Title: mis3 (KRR1 small subunit processome component homolog), Schizosaccharomyces pombe [O74777]

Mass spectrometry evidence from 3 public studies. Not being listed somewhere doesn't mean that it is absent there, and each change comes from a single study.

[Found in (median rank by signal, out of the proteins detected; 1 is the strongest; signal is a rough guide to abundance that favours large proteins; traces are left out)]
  cultured cells: rank 1300 of 3000 (2 studies, 830 to 1700)

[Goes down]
  phosphate-free medium for 4 h vs before starvation, in Schizosaccharomyces pombe whole-cell lysates: 1.7-fold
  phosphate-free medium for 8 h vs before starvation, in Schizosaccharomyces pombe whole-cell lysates: 2.3-fold
  phosphate-free medium for 12 h vs before starvation, in Schizosaccharomyces pombe whole-cell lysates: 2.6-fold
  phosphate-free medium for 24 h vs before starvation, in Schizosaccharomyces pombe whole-cell lysates: 3.3-fold